Zymomonas mobilis ZMO0656, Phosphoribosyltransferase

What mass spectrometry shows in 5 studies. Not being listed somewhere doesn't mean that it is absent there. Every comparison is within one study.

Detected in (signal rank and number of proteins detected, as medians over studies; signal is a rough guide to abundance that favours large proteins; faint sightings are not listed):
cultured cells; rank 450 of 1500 (5 studies, 420 to 560)

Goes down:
cell pellets of Zymomonas mobilis ZM4 expressing Caulobacter crescentus glycosyl hydrolase GH3 | cellobiose-adapted growth vs glucose growth | 2.3-fold (n=3)
extracellular fraction (culture supernatant) of Zymomonas mobilis ZM4 expressing Caulobacter crescentus glycosyl hydrolase GH3 | cellobiose-adapted growth vs glucose growth | 2.3-fold (n=3)
extracellular fraction (culture supernatant) of Zymomonas mobilis ZM4 expressing Caulobacter crescentus glycosyl hydrolase GH3 | sucrose-adapted growth vs glucose growth | 1.9-fold (n=3)
Zymomonas mobilis ZM4 cells grown in rich medium with glucose | aerobic vs anaerobic growth, rich medium, stationary phase | 2.4-fold (n=3)
anaerobic minimal-medium cultures of Zymomonas mobilis ZM4 grown on glucose | 6 h vs first sample during ammonium-limited shift to N2 fixation | 1.5-fold (n=3)